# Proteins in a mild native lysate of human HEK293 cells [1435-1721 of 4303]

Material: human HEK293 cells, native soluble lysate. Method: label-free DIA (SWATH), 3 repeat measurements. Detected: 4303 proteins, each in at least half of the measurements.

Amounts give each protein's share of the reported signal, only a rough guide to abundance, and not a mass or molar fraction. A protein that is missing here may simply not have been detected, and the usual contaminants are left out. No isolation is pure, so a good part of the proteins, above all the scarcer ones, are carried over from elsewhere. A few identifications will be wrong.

| symbol | share (%) | known location |
| --- | --- | --- |
| TUBGCP2 | 0.012 | cytoplasm and cytoskeleton |
| SACM1L | 0.012 | endoplasmic reticulum and Golgi |
| UAP1 | 0.012 | cytoplasm and cytosol |
| NT5DC1 | 0.012 |  |
| AHCYL1 | 0.012 | endoplasmic reticulum and cytoplasm |
| ATP1B1 | 0.012 | cell membrane and apical cell membrane |
| CPSF1 | 0.012 | nucleus and nucleoplasm |
| ATP5MK | 0.012 | mitochondrion |
| ATP2B1 | 0.012 | cell membrane and basolateral cell membrane |
| DPYSL5 | 0.012 | cytoplasm |
| SYNGR2 | 0.012 | cytoplasmic vesicle membrane and cytoplasmic vesicle |
| SAR1B | 0.012 | endoplasmic reticulum and Golgi |
| TSR1 | 0.012 | nucleus and nucleolus |
| YME1L1 | 0.012 | mitochondrion |
| CISD1 | 0.012 | mitochondrion |
| UROD | 0.012 | cytoplasm and cytosol |
| ADD1 | 0.012 | cytoplasm and cytoskeleton |
| NDUFA13 | 0.012 | mitochondrion and nucleus |
| PDCL3 | 0.012 | cytoplasm and perinuclear region |
| CWF19L1 | 0.012 |  |
| NDUFAF4 | 0.012 | mitochondrion and membrane |
| MVP | 0.012 | cytoplasm and nucleus |
| GNL1 | 0.012 |  |
| RPL10 | 0.012 | cytoplasm |
| UGP2 | 0.012 | cytoplasm |
| FAM50A | 0.012 | nucleus |
| SNX5 | 0.012 | endosome and early endosome |
| HIBADH | 0.012 | mitochondrion |
| DDRGK1 | 0.012 | endoplasmic reticulum |
| PSMD14 | 0.012 |  |
| ANAPC7 | 0.012 | cytoplasm and cytoskeleton |
| ELP3 | 0.012 | cytoplasm and nucleus |
| TSG101 | 0.012 | cytoplasm and early endosome membrane |
| SEC61A2 | 0.012 | endoplasmic reticulum |
| DST | 0.012 | cytoplasm and cytoskeleton |
| POLD1 | 0.012 | nucleus |
| ZNF326 | 0.012 | nucleus |
| EIF2S3 | 0.012 | cytoplasm and cytosol |
| CDKN2B | 0.012 | cytoplasm |
| MRPL19 | 0.012 | mitochondrion |
| MANF | 0.012 | secreted and endoplasmic reticulum |
| CDC73 | 0.012 | nucleus |
| COPZ1 | 0.012 | cytoplasm and Golgi |
| TM9SF4 | 0.012 | membrane and Golgi |
| MAD2L1 | 0.012 | nucleus and chromosome |
| ATP6AP1 | 0.012 | endoplasmic reticulum and cytoplasmic vesicle |
| RPL26L1 | 0.012 |  |
| DNAJA3 | 0.012 | mitochondrion and cytoplasm |
| MMS19 | 0.012 | nucleus and cytoplasm |
| COQ6 | 0.012 | mitochondrion and Golgi |
| FAM98B | 0.012 | nucleus and cytoplasm |
| TOR1AIP1 | 0.012 | nucleus |
| CYB5R1 | 0.012 | membrane |
| RTF1 | 0.012 | nucleus and nucleoplasm |
| POLR1C | 0.012 | nucleus and nucleolus |
| TRIP6 | 0.012 | cytoplasm and cytoskeleton |
| PUS7 | 0.012 | nucleus |
| ZC3HAV1 | 0.012 | cytoplasm and nucleus |
| CYFIP1 | 0.012 | cytoplasm and perinuclear region |
| UFC1 | 0.012 |  |
| ACAA1 | 0.012 | peroxisome |
| CSTF3 | 0.012 | nucleus |
| MLEC | 0.012 | endoplasmic reticulum |
| GLS | 0.012 | mitochondrion and cytoplasm |
| RNF20 | 0.012 | nucleus |
| PRPF19 | 0.012 | nucleus and nucleoplasm |
| RAB3GAP2 | 0.012 | cytoplasm and endoplasmic reticulum |
| RBM26 | 0.012 |  |
| PLCG1 | 0.012 | cell projection and lamellipodium |
| PM20D2 | 0.012 |  |
| TWF2 | 0.012 | cytoplasm and cytoskeleton |
| TPX2 | 0.012 | nucleus and cytoplasm |
| MRPL53 | 0.012 | mitochondrion |
| LSM8 | 0.012 | nucleus |
| POLDIP2 | 0.012 | mitochondrion and nucleus |
| LIG3 | 0.012 | mitochondrion and nucleus |
| ARL8B | 0.012 | late endosome membrane and lysosome |
| CAND2 | 0.012 | nucleus |
| EDC3 | 0.012 | cytoplasm and p-body |
| SELENBP1 | 0.012 | nucleus and cytoplasm |
| PLIN3 | 0.011 | lipid droplet and endosome membrane |
| HYPK | 0.011 | nucleus and cytoplasm |
| ACTL6A | 0.011 | nucleus |
| TBC1D15 | 0.011 | cytoplasm |
| MESD | 0.011 | endoplasmic reticulum |
| CHMP4B | 0.011 | cytoplasm and cytosol |
| NUP50 | 0.011 | nucleus and nuclear pore complex |
| ABCB10 | 0.011 | mitochondrion |
| PALS2 | 0.011 | membrane |
| P3H1 | 0.011 | endoplasmic reticulum and secreted |
| PTPRF | 0.011 | membrane |
| TXLNG | 0.011 | nucleus and cytoplasm |
| CDKN2A | 0.011 | cytoplasm and nucleus |
| PRIM2 | 0.011 |  |
| PRKAR1A | 0.011 | cell membrane |
| GTF2F1 | 0.011 | nucleus |
| PPIL1 | 0.011 | nucleus |
| PDXP | 0.011 | cytoplasm and cytosol |
| EGLN1 | 0.011 | cytoplasm and nucleus |
| POFUT1 | 0.011 | endoplasmic reticulum |
| NIT2 | 0.011 | cytoplasm |
| RAC3 | 0.011 | cytoplasm and endomembrane system |
| PLXNB2 | 0.011 | cell membrane |
| PRPF40A | 0.011 | nucleus |
| RSU1 | 0.011 |  |
| SKIC2 | 0.011 | nucleus and cytoplasm |
| ARL2 | 0.011 | mitochondrion and cytoplasm |
| CDK2 | 0.011 | cytoplasm and cytoskeleton |
| MRPL58 | 0.011 | mitochondrion |
| IKBIP | 0.011 | endoplasmic reticulum |
| MGME1 | 0.011 | mitochondrion |
| STX12 | 0.011 | endosome membrane and Golgi |
| MTX2 | 0.011 | mitochondrion |
| ADPRS | 0.011 | nucleus and cytoplasm |
| USP9Y | 0.011 |  |
| STRBP | 0.011 | cytoplasm |
| KYAT3 | 0.011 |  |
| H1-10 | 0.011 | nucleus and chromosome |
| YBX3 | 0.011 | cytoplasm and nucleus |
| CDC123 | 0.011 | cytoplasm |
| KPNA6 | 0.011 |  |
| CPVL | 0.011 |  |
| RPL29 | 0.011 | cytoplasm |
| MAVS | 0.011 | mitochondrion and peroxisome |
| PEF1 | 0.011 | cytoplasm and endoplasmic reticulum |
| GSTK1 | 0.011 | peroxisome |
| CRABP2 | 0.011 | cytoplasm and endoplasmic reticulum |
| SH3GL1 | 0.011 | cytoplasm and early endosome membrane |
| BOLA2 | 0.011 | cytoplasm and nucleus |
| IPO11 | 0.011 | cytoplasm and nucleus |
| RPL18A | 0.011 | cytoplasm |
| STAU1 | 0.011 | cytoplasm and rough endoplasmic reticulum |
| ARPC5 | 0.011 | cytoplasm and cytoskeleton |
| AK6 | 0.011 | cytoplasm and nucleus |
| COPS7A | 0.011 | cytoplasm and nucleus |
| NDUFAB1 | 0.011 | mitochondrion |
| ACO1 | 0.011 | cytoplasm and cytosol |
| GTPBP1 | 0.011 | cytoplasm |
| AK1 | 0.011 | cytoplasm |
| SUMO1 | 0.011 | nucleus and cytoplasm |
| VPS36 | 0.011 | cytoplasm and endosome |
| MRPS9 | 0.01 | mitochondrion |
| TLE3 | 0.01 | nucleus |
| GSTM3 | 0.01 | cytoplasm |
| MTOR | 0.01 | lysosome and endoplasmic reticulum |
| RAB2A | 0.01 | endoplasmic reticulum and melanosome |
| CBR3 | 0.01 | cytoplasm |
| PLS1 | 0.01 | cytoplasm and cell projection |
| SERPINB1 | 0.01 | secreted and cytoplasm |
| NAPG | 0.01 | membrane and Golgi |
| SNRPF | 0.01 | cytoplasm and cytosol |
| BASP1 | 0.01 | cell membrane and cell projection |
| SPART | 0.01 | cytoplasm and midbody |
| SF3A2 | 0.01 | nucleus |
| NEDD8 | 0.01 | nucleus |
| NHLRC2 | 0.01 | cytoplasm and cytosol |
| SEC11A | 0.01 | endoplasmic reticulum |
| NUP62 | 0.01 | nucleus and nuclear pore complex |
| OXSR1 | 0.01 | cytoplasm |
| SCARB2 | 0.01 | lysosome |
| UBLCP1 | 0.01 | nucleus |
| PYCARD | 0.01 | cytoplasm and inflammasome |
| YRDC | 0.01 | cytoplasm and mitochondrion |
| HNRNPA3 | 0.01 | nucleus |
| EIF4A2 | 0.01 |  |
| MAP1S | 0.01 | nucleus and cytoplasm |
| DDX19B | 0.01 | cytoplasm and nucleus |
| PYGB | 0.01 |  |
| EIF2B4 | 0.01 | cytoplasm and cytosol |
| VPS45 | 0.01 | Golgi and endosome membrane |
| NUP205 | 0.01 | nucleus and nuclear pore complex |
| HAGH | 0.01 | mitochondrion and cytoplasm |
| PPM1F | 0.01 |  |
| PPIL4 | 0.01 | nucleus |
| TACO1 | 0.01 | mitochondrion |
| RBM25 | 0.01 | nucleus and cytoplasm |
| SAMM50 | 0.01 | mitochondrion and cytoplasm |
| S100A11 | 0.01 | cytoplasm and nucleus |
| NADK2 | 0.01 | mitochondrion |
| RHOT2 | 0.01 | mitochondrion |
| PC | 0.01 | mitochondrion |
| NDUFA2 | 0.01 | mitochondrion |
| PTRHD1 | 0.01 |  |
| RTCA | 0.01 | nucleus and nucleoplasm |
| FLAD1 | 0.01 | mitochondrion and cytoplasm |
| DHX30 | 0.01 | cytoplasm and mitochondrion |
| MTX1 | 0.01 | membrane and mitochondrion |
| AHCYL2 | 0.01 | cytoplasm and microsome |
| RAD23A | 0.01 | nucleus |
| RHOA | 0.01 | cell membrane and cytoplasm |
| UBE2D3 | 0.01 | cell membrane and endosome membrane |
| PLBD2 | 0.01 | lysosome |
| SH3GL2 | 0.0099 | cytoplasm and membrane |
| NCSTN | 0.0099 | membrane and cytoplasmic vesicle membrane |
| NELFCD | 0.0099 | nucleus |
| MRPL39 | 0.0099 | mitochondrion |
| CORO1C | 0.0099 | cell membrane and cell projection |
| MRPL44 | 0.0098 | mitochondrion |
| PPP1CA | 0.0098 | cytoplasm and nucleus |
| ENOPH1 | 0.0098 | cytoplasm and nucleus |
| MRPS34 | 0.0098 | mitochondrion |
| RNASEH2C | 0.0098 | nucleus |
| LLGL1 | 0.0098 | early endosome membrane and Golgi |
| ARHGEF1 | 0.0098 | cytoplasm and membrane |
| MRPS28 | 0.0098 | mitochondrion |
| CLNS1A | 0.0098 | cytoplasm and cytosol |
| PPP1R12A | 0.0098 | cytoplasm and cytoskeleton |
| EIF5A | 0.0098 | cytoplasm and nucleus |
| PAPOLA | 0.0097 | cytoplasm and nucleus |
| SNX3 | 0.0097 | early endosome and cytoplasmic vesicle |
| GMPPB | 0.0097 | cytoplasm |
| GUK1 | 0.0097 | photoreceptor inner segment and cytoplasm |
| TRNT1 | 0.0097 | mitochondrion and cytoplasm |
| NCBP1 | 0.0097 | nucleus and cytoplasm |
| SYMPK | 0.0097 | cytoplasm and cytoskeleton |
| RAB6A | 0.0096 | Golgi and cytoplasmic vesicle |
| ZC3H15 | 0.0096 | cytoplasm and nucleus |
| PCK2 | 0.0096 | mitochondrion |
| WDR70 | 0.0096 |  |
| SEC13 | 0.0096 | cytoplasmic vesicle and copii-coated vesicle membrane |
| THEM6 | 0.0096 | secreted |
| CAB39 | 0.0095 | cytoplasm |
| DHCR24 | 0.0095 | endoplasmic reticulum and Golgi |
| EHD4 | 0.0095 | early endosome membrane and recycling endosome membrane |
| SYPL1 | 0.0095 | cytoplasmic vesicle membrane and melanosome |
| UQCRH | 0.0095 | mitochondrion |
| SEC23A | 0.0095 | cytoplasmic vesicle and copii-coated vesicle membrane |
| EIF1AY | 0.0095 | cytoplasm |
| SEC23B | 0.0094 | cytoplasmic vesicle and copii-coated vesicle membrane |
| NOMO2 | 0.0094 | endoplasmic reticulum |
| RELA | 0.0094 | nucleus and cytoplasm |
| NFS1 | 0.0094 | mitochondrion and cytoplasm |
| TK1 | 0.0093 | cytoplasm |
| PIN1 | 0.0093 | nucleus and cytoplasm |
| VPS13D | 0.0092 |  |
| NAA10 | 0.0092 | cytoplasm and nucleus |
| BAX | 0.0092 | mitochondrion and cytoplasm |
| LSM2 | 0.0092 | nucleus |
| OGFR | 0.0092 | cytoplasm and nucleus |
| TLN2 | 0.0092 | cytoplasm and cell junction |
| PRRC1 | 0.0092 | Golgi and cytoplasm |
| EDF1 | 0.0092 | cytoplasm and nucleus |
| EIF1 | 0.0092 | cytoplasm |
| FECH | 0.0092 | mitochondrion |
| ILKAP | 0.0091 | cytoplasm |
| NLE1 | 0.0091 | nucleus and nucleolus |
| CSTF2 | 0.0091 | nucleus |
| HMBS | 0.0091 | cytoplasm and cytosol |
| DCUN1D5 | 0.0091 | nucleus and cytoplasm |
| CNBP | 0.0091 | nucleus and cytoplasm |
| CUBN | 0.0091 | apical cell membrane and cell membrane |
| PRIM1 | 0.0091 |  |
| SLC25A4 | 0.0091 | mitochondrion and membrane |
| DDX20 | 0.0091 | cytoplasm and nucleus |
| APOO | 0.009 | mitochondrion and secreted |
| ZYX | 0.009 | cytoplasm and cytoskeleton |
| WRNIP1 | 0.009 | nucleus and cytoplasm |
| RAF1 | 0.009 | cytoplasm and cell membrane |
| PCNP | 0.009 | nucleus |
| SIN3A | 0.009 | nucleus and nucleolus |
| FIS1 | 0.009 | mitochondrion and peroxisome |
| NUP133 | 0.009 | nucleus and nuclear pore complex |
| PPP1R13L | 0.009 | cytoplasm and nucleus |
| TKFC | 0.009 |  |
| NUP54 | 0.009 | nucleus and nuclear pore complex |
| PPP2R1B | 0.0089 |  |
| CUL5 | 0.0089 | nucleus |
| EPS15 | 0.0089 | cytoplasm and cell membrane |
| SLC7A1 | 0.0089 | cell membrane |
| KDM1A | 0.0089 | nucleus and chromosome |
| PPP6R3 | 0.0089 | cytoplasm and nucleus |
| GAA | 0.0089 | lysosome |
| BCKDHA | 0.0088 | mitochondrion |
| UBQLN1 | 0.0088 | cytoplasm and nucleus |
| SUMF2 | 0.0088 | endoplasmic reticulum |
| RBM42 | 0.0088 | nucleus and cytoplasm |
| ATP6V1C1 | 0.0088 | cytoplasmic vesicle and secretory vesicle |
| NDUFB4 | 0.0088 | mitochondrion |
| MRPL24 | 0.0088 | mitochondrion |
| CELF1 | 0.0088 | nucleus and cytoplasm |
| CRTAP | 0.0088 | secreted and extracellular space |
| PDE12 | 0.0088 | mitochondrion |
| NAA20 | 0.0088 | cytoplasm and nucleus |
| DHX16 | 0.0088 | nucleus and nucleoplasm |
| LIG1 | 0.0087 | nucleus |
| HDAC1 | 0.0087 | nucleus |
| COA3 | 0.0087 | mitochondrion |